Title: Reg2 (Lithostathine-2), Mus musculus

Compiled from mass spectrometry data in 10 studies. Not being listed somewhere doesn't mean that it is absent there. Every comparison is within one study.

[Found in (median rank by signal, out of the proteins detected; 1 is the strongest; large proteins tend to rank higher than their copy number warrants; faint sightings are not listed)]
pancreas [#220 of 4800 (4 studies, 76 to 630)]
urine [#560 of 1300 (2 studies, 290 to 820)]
jejunum [#3600 of 7600 (2 studies, 500 to 6700)]
pancreatic islets [#3300 of 5500 (3 studies, 580 to 4900)]

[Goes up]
24 h urine collections from adult LRP2(fl/fl);apoE-Cre mice; proximal tubule megalin deletion vs Cre-negative control, before cardiac arrest and CPR: 9.3x (n=2)